== cutC PF03932 family protein CutC in Bacteroides thetaiotaomicron ==

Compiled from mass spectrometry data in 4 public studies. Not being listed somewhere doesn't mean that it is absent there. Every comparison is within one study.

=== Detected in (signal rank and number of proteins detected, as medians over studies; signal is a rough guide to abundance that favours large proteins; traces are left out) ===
  cultured cells: #960 of 1900 (4 studies, 760 to 1300)
  cultured cells (Bacteroides thetaiotaomicron with Agathobacter rectalis): #1000 of 2000 (1 study)

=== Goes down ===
  rokA (glucokinase) deletion vs wild type — whole cells of Bacteroides thetaiotaomicron VPI-5482 — 1.5-fold (n=5)